**WASH complex subunit 3 (WASHC3), Homo sapiens (entries 1 to 186 of 373)**

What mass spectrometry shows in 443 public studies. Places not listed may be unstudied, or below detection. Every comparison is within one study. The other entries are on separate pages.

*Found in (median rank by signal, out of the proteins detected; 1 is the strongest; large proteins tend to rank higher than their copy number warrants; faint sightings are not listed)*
peripheral blood leukocytes	no. 840 of 4100 (1 study)
VL-17A cells	no. 1600 of 6100 (1 study)
blastocyst	no. 1600 of 5800 (1 study)
iPSC-derived macrophages	no. 1600 of 5300 (3 studies, 1400 to 5100)
mobilized peripheral blood CD34+ cells	no. 2100 of 8300 (1 study)
cardiac endothelial cells	no. 2200 of 8400 (1 study)
leukemic stem/progenitor cells	no. 2100 of 7800 (1 study)
articular chondrocytes	no. 2100 of 7200 (1 study)
IMR-90 cells	no. 2100 of 7500 (1 study)
synovial fibroblasts	no. 1600 of 4100 (2 studies, 820 to 2400)
skin fibroblasts	no. 1800 of 4400 (5 studies, 840 to 3000)
melanoma	no. 2300 of 7300 (1 study)
iPSC-derived midbrain progenitor cells	no. 2200 of 6700 (1 study)
bone marrow mesenchymal stromal cells	no. 2100 of 5800 (1 study)
pleura	no. 2000 of 5500 (1 study)
iPSC-derived astrocytes	no. 2100 of 6100 (2 studies, 1800 to 2500)
liver endothelial cells	no. 2500 of 8400 (1 study)
aortic endothelial cells	no. 2600 of 8600 (1 study)
EGI-1 cells	no. 2100 of 5800 (1 study)
neutrophils	no. 1800 of 4100 (2 studies, 1700 to 1900)
microglia	no. 2500 of 7200 (1 study)
blood outgrowth endothelial cells	no. 2700 of 8300 (1 study)
prostate cancer cells	no. 2900 of 9600 (1 study)
MFM223 and MDA-MB-231 cells	no. 2500 of 6900 (1 study)
hTERT RPE-1 cells	no. 2600 of 7800 (2 studies, 1300 to 4000)
brain endothelial cells	no. 2800 of 8500 (1 study)
EBC-1 cells	no. 2100 of 5000 (2 studies, 1700 to 2500)
skin organoid epidermis	no. 2600 of 7100 (1 study)
kidney endothelial cells	no. 2800 of 8500 (1 study)
HGEK-16 gingival keratinocytes	no. 1700 of 3100 (1 study)
HGEK-16 gingival keratinocytes (Homo sapiens with Aggregatibacter aphrophilus with Aggregatibacter actinomycetemcomitans)	no. 1800 of 3300 (1 study)
HGEK-16 gingival keratinocytes (Homo sapiens with Aggregatibacter aphrophilus)	no. 1800 of 3300 (1 study)
breast	no. 2700 of 7300 (1 study)
HGEK-16 gingival keratinocytes (Homo sapiens with Aggregatibacter actinomycetemcomitans)	no. 1800 of 3300 (1 study)
HK-2 cells (Homo sapiens with Severe acute respiratory syndrome coronavirus 2)	no. 2100 of 4300 (1 study)
kidney tubulointerstitium	no. 2600 of 6800 (1 study)
monocyte-derived macrophages	no. 2400 of 5700 (6 studies, 1500 to 4700)
PC-3 cells	no. 2700 of 7200 (4 studies, 2600 to 3600)
motor cortex	no. 1800 of 3000 (1 study)
AC16 cells	no. 2600 of 6500 (2 studies, 2300 to 2900)
NCI-H660 cells	no. 3200 of 9500 (1 study)
TIG-3 cells	no. 2700 of 6700 (1 study)
SK-OV-3 cells	no. 2100 of 3900 (1 study)
peripheral blood mononuclear cells	no. 2600 of 5900 (2 studies, 2400 to 2700)
coronary artery endothelial cells	no. 2300 of 4800 (1 study)
gingival fibroblasts (Homo sapiens with Human alphaherpesvirus 1)	no. 2400 of 5200 (1 study)
lung endothelial cells	no. 3100 of 8500 (1 study)
pancreatic stroma	no. 2500 of 5300 (1 study)
retinal pigment epithelium	no. 2800 of 7100 (1 study)
induced neurons	no. 3000 of 7600 (3 studies, 2600 to 6900)
synovial membrane	no. 2900 of 7000 (1 study)
THP-1 cells	no. 2500 of 5300 (4 studies, 1400 to 2800)
HUVEC	no. 3000 of 7500 (4 studies, 2400 to 4700)
BJ-5ta cells	no. 2800 of 6400 (1 study)
HMC3 cells	no. 3200 of 8100 (2 studies, 2800 to 3500)
lymphoma cell lines	no. 3400 of 9100 (1 study)
cultured breast cell line	no. 3000 of 6900 (1 study)
circulating osteoprogenitor cells	no. 1900 of 2900 (1 study)
exocrine pancreas parenchyma	no. 2700 of 5900 (1 study)
T24 cells	no. 3100 of 7700 (2 studies, 3100 to 3200)
iPSC-derived midbrain dopaminergic neurons	no. 2900 of 6800 (2 studies, 2900 to 3000)
kidney cortex	no. 2800 of 6200 (1 study)
HAP1 cells	no. 3000 of 7100 (7 studies, 500 to 3900)
monocytes	no. 2100 of 3400 (2 studies, 2000 to 2200)
HMEC-1 cells	no. 2100 of 3300 (1 study)
OCI-Ly1 cells	no. 3200 of 7900 (1 study)
dermal fibroblasts	no. 2800 of 5800 (7 studies, 1600 to 4300)
cholangiocytes	no. 3200 of 7500 (1 study)
endothelial colony forming cells	no. 3300 of 8300 (1 study)
U-87 MG cells	no. 3300 of 7900 (2 studies, 2200 to 4300)
iPSC-derived endothelial cells	no. 3000 of 6700 (1 study)
coronary artery smooth muscle cells	no. 2200 of 3600 (2 studies, 2000 to 2400)
SK-MEL-28 cells	no. 3900 of 11000 (1 study)
LNCaP cells	no. 3300 of 7700 (2 studies, 2900 to 3600)
SW480 cells	no. 3400 of 8200 (4 studies, 2100 to 6000)
451Lu cells	no. 2400 of 4000 (1 study)
pancreatic neuroendocrine neoplasm	no. 3100 of 7000 (1 study)
glioblastoma cells	no. 3100 of 6800 (4 studies, 1400 to 4500)
umbilical vein endothelial cells	no. 2900 of 5900 (2 studies, 2800 to 3000)
THP-1 macrophages (Homo sapiens with Vaccinia virus)	no. 3200 of 7200 (1 study)
SK-MEL-2 cells	no. 3100 of 6600 (1 study)
cancer-associated fibroblasts	no. 3100 of 6700 (2 studies, 2200 to 4000)
thoracic aorta	no. 3100 of 6800 (1 study)
QBI-293 cells	no. 3200 of 7000 (1 study)
blood neutrophils	no. 2600 of 4400 (4 studies, 1800 to 3100)
MM.1S cells	no. 3200 of 6900 (4 studies, 2100 to 4500)
A549 cells (Homo sapiens with Severe acute respiratory syndrome coronavirus 2)	no. 3000 of 6000 (2 studies, 2000 to 4000)
bone marrow mesenchymal progenitor cells	no. 2300 of 3500 (1 study)
Panc-1 cells	no. 3200 of 6600 (5 studies, 2800 to 3900)
white matter	no. 2800 of 5200 (2 studies, 2000 to 3600)
BLM cells	no. 3400 of 7700 (1 study)
left ventricle	no. 3100 of 6200 (3 studies, 2700 to 3600)
double-positive cells	no. 3000 of 5800 (1 study)
Huh7 cells (Homo sapiens with Severe acute respiratory syndrome coronavirus 2)	no. 2600 of 4200 (1 study)
Huh7 cells	no. 3800 of 9000 (4 studies, 1900 to 5100)
keratinocytes	no. 2600 of 4500 (2 studies, 2600 to 2700)
neurons	no. 3000 of 5800 (1 study)
MEG-01 cells	no. 3400 of 7400 (1 study)
OPM-2 cells	no. 3600 of 8100 (1 study)
BeWo b30 cells	no. 2300 of 3300 (1 study)
Flp-In 293 cells	no. 3500 of 7700 (1 study)
intestinal organoid monolayers (Homo sapiens with microbial community)	no. 3200 of 6300 (1 study)
MCF-7 cells	no. 3100 of 5900 (13 studies, middle half 2900 to 3900)
HFFF-TERT fibroblasts	no. 3300 of 6900 (2 studies, 3300 to 3400)
HFFF-TERT fibroblasts (Homo sapiens with Vaccinia virus)	no. 3400 of 6900 (2 studies, 3300 to 3400)
Jurkat cells	no. 3500 of 7500 (8 studies, middle half 3300 to 3800)
1321N1 cells	no. 4200 of 11000 (1 study)
HaCaT cells	no. 3700 of 8400 (3 studies, 2700 to 4200)
SUM159PT cells	no. 3200 of 6000 (4 studies, 1700 to 3400)
LPS141 cells	no. 3300 of 6600 (1 study)
Ewing sarcoma cells	no. 3500 of 7300 (1 study)
ARPE-19 cells	no. 3300 of 6600 (2 studies, 2200 to 4400)
HEK293T cells	no. 3500 of 7100 (16 studies, middle half 2800 to 4200)
dermal lymphatic endothelial cells	no. 2800 of 4600 (1 study)
SK-N-BE(2) cells	no. 3600 of 7600 (1 study)
SK-MEL-147 cells	no. 3700 of 8000 (1 study)
U2OS cells	no. 3700 of 8100 (4 studies, 1800 to 4500)
MelJuSo cells	no. 3400 of 6700 (1 study)
H4 cells	no. 3000 of 5100 (1 study)
THP-1 macrophages	no. 3100 of 5500 (3 studies, 3000 to 3200)
A549-ACE2 cells	no. 3100 of 5700 (1 study)
T cells	no. 2700 of 4200 (2 studies, 1900 to 3500)
dermal microvascular endothelial cells	no. 3400 of 6700 (2 studies, 2800 to 4100)
Caco-2 cells (Homo sapiens with Severe acute respiratory syndrome coronavirus 2)	no. 2900 of 4900 (1 study)
T47D cells	no. 3100 of 5600 (3 studies, 2300 to 3200)
fibroblasts	no. 3500 of 7000 (4 studies, 2300 to 3800)
NCI-H292 cells	no. 3300 of 6000 (1 study)
foreskin fibroblasts	no. 3600 of 7200 (1 study)
HEL cells	no. 3100 of 5500 (1 study)
sperm	no. 3500 of 6800 (2 studies, 3300 to 3600)
lung microvascular endothelial cells	no. 2900 of 4600 (1 study)
U937 cells	no. 3400 of 6400 (1 study)
22Rv1 cells	no. 3200 of 5800 (2 studies, 2900 to 3600)
A-498 cells	no. 3700 of 7400 (1 study)
LS1034 cells	no. 3800 of 7900 (1 study)
interventricular septum	no. 3200 of 5400 (1 study)
mammary xenograft tumor (Homo sapiens with Mus musculus)	no. 3900 of 8100 (1 study)
MCF10A cells	no. 3700 of 7300 (3 studies, 3600 to 4600)
A549 cells (Homo sapiens with Influenza B virus)	no. 3100 of 5300 (1 study)
colon goblet cells	no. 3500 of 6800 (1 study)
A431 cells	no. 3800 of 7900 (3 studies, 610 to 5100)
skin	no. 3100 of 5300 (2 studies, 2600 to 3700)
DLD-1 cells	no. 4100 of 8900 (3 studies, 4000 to 4200)
A549 cells	no. 3700 of 7300 (17 studies, middle half 3200 to 4100)
differentiated neural progenitor cells	no. 3300 of 5900 (1 study)
MRC-5 cells	no. 3300 of 5900 (1 study)
SK-BR-3 cells	no. 3300 of 5700 (2 studies, 2800 to 3700)
HPNE cells	no. 3100 of 4900 (1 study)
jejunal enterocytes	no. 3400 of 6200 (1 study)
iPSC-derived microglia	no. 2900 of 4500 (2 studies, 1400 to 4500)
cardiac fibroblasts	no. 2800 of 3900 (1 study)
iPSC-derived cardiomyocytes	no. 3500 of 6500 (3 studies, 2600 to 5700)
lentoid bodies	no. 4100 of 8700 (1 study)
SK-N-BE(2)-C cells	no. 3000 of 4700 (1 study)
AsPC-1 cells	no. 3200 of 5300 (2 studies, 2600 to 3800)
A549 cells (Homo sapiens with Simian adenovirus Y25 with Severe acute respiratory syndrome coronavirus 2)	no. 3500 of 6400 (1 study)
fibroblasts (Homo sapiens with Murine respirovirus)	no. 3800 of 7300 (1 study)
organotypic epidermis	no. 3600 of 6700 (1 study)
jejunal mucosa	no. 3500 of 6400 (1 study)
frontal cortex	no. 2800 of 4100 (1 study)
AC16 cells (Homo sapiens with Severe acute respiratory syndrome coronavirus 2)	no. 2900 of 4400 (1 study)
hippocampus	no. 3100 of 4800 (1 study)
A549-ACE2 cells (Homo sapiens with Severe acute respiratory syndrome-related coronavirus)	no. 3300 of 5700 (1 study)
K562 cells	no. 3700 of 7000 (12 studies, middle half 3400 to 4100)
A549-hACE2 cells	no. 3600 of 6700 (1 study)
MD55A3 cells	no. 3900 of 7700 (1 study)
A549-hACE2 cells (Homo sapiens with Severe acute respiratory syndrome coronavirus 2)	no. 3700 of 6700 (1 study)
colorectal tumor	no. 4500 of 10000 (1 study)
myotubes	no. 3100 of 4800 (1 study)
MRC-5 cells (Homo sapiens with Simian adenovirus Y25 with Severe acute respiratory syndrome coronavirus 2)	no. 3500 of 5900 (1 study)
tumor pericytes	no. 3400 of 5600 (1 study)
HT-29 cells	no. 4300 of 9100 (3 studies, 3300 to 4800)
SW620 cells	no. 3700 of 6800 (3 studies, 3100 to 4200)
SaOS-2 cells	no. 3800 of 7000 (1 study)
MIA PaCa-2 cells	no. 3500 of 6100 (2 studies, 2800 to 4300)
N/TERT keratinocytes	no. 3100 of 4700 (1 study)
RPE-1 cells	no. 3100 of 4600 (1 study)
A549-ACE2 cells (Homo sapiens with Severe acute respiratory syndrome coronavirus 2)	no. 3400 of 5700 (1 study)
Hs 578T cells	no. 3400 of 5500 (1 study)
KMS-34 cells	no. 3100 of 4700 (1 study)
cerebral organoids	no. 3800 of 7200 (2 studies, 3700 to 3900)
EA.hy926 cells	no. 4000 of 7900 (2 studies, 2300 to 5800)
MDA-MB-231 cells	no. 3400 of 5700 (10 studies, middle half 3100 to 4000)
K029A cells	no. 3700 of 6600 (1 study)
NCI-H1975 cells	no. 4100 of 7900 (1 study)
AMO-1 cells	no. 3300 of 5300 (1 study)